Chlorocebus sabaeus NDUFAF4 – NADH:ubiquinone oxidoreductase complex assembly factor 4 [A0A0D9RPV4]

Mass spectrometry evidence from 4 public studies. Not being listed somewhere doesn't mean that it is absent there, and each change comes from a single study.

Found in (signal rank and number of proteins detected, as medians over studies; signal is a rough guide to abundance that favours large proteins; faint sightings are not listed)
* COS-7 cells | rank 2500 of 7900 (1 study)
* Vero E6 cells (Chlorocebus sabaeus with Severe acute respiratory syndrome coronavirus 2) | rank 2500 of 5200 (2 studies, 2200 to 2800)
* Vero E6 cells | rank 2800 of 6100 (1 study)

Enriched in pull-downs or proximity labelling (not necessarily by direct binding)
* anti-GFP pull-downs from transfected COS7 cells | GFP-Rac1 P29S/Q61L pull-down vs GFP alone | 3.5-fold (n=3)